Vwde (von Willebrand factor D and EGF domain-containing protein), Mus musculus

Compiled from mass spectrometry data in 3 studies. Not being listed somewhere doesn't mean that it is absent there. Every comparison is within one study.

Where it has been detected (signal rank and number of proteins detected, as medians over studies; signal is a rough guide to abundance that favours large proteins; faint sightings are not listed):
  lung | no. 4700 of 7900 (1 study)
  kidney | no. 4500 of 6600 (1 study)

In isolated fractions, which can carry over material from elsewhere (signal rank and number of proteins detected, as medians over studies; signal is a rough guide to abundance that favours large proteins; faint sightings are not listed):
  striatum, synaptosomes | no. 1900 of 7800 (1 study)

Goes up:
  postnatal day 15 vs day 10 [oocytes isolated from mouse ovaries]: 2.5× (n=6)